ptrn-1 – Patronin (microtubule-binding protein) homolog in Caenorhabditis elegans

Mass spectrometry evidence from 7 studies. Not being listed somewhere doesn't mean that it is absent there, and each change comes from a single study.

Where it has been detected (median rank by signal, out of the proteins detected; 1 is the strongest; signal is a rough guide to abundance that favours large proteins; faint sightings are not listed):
young adult — no. 1100 of 5200 (2 studies, 1100 to 1200)
L4 larva — no. 3300 of 6000 (1 study)
whole animal — no. 2900 of 4300 (1 study)

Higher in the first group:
insoluble fraction of lysate from non-synchronized hsp-17 deletion Caenorhabditis elegans heated at 37 °C; added Sip1 vs no added chaperone: 1.8× (n=4)

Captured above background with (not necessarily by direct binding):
streptavidin pull-downs of biotinylated proteins from whole Caenorhabditis elegans animals; DAF-16::TurboID pull-down vs control line pull-down, wild-type background: 1900× (n=3)
streptavidin pull-downs of biotinylated proteins from whole Caenorhabditis elegans animals; DAF-16::TurboID pull-down in daf-2(e1370) vs control line pull-down: 1200× (n=3)
TurboID proximity-labelling pull-downs from adult Caenorhabditis elegans; TurboID::NPP-14 pull-down vs TurboID::PIE-1 3'UTR control: 39× (n=3)